Title: Zinc finger protein 207 (ZNF207), Equus caballus [A0A5F5PKV0]

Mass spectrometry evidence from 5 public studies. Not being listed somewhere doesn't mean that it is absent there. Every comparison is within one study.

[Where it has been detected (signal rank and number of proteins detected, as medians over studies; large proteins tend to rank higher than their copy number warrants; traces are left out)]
- endometrium	no. 680 of 2000 (1 study)
- superficial digital flexor tendon	no. 1200 of 4600 (1 study)
- common digital extensor tendon	no. 1100 of 3800 (1 study)
- deep digital flexor tendon	no. 1200 of 3900 (1 study)
- articular cartilage	no. 1400 of 3000 (1 study)
- left atrium	no. 1800 of 2800 (2 studies, 1700 to 1900)
- right atrium	no. 2000 of 3000 (1 study)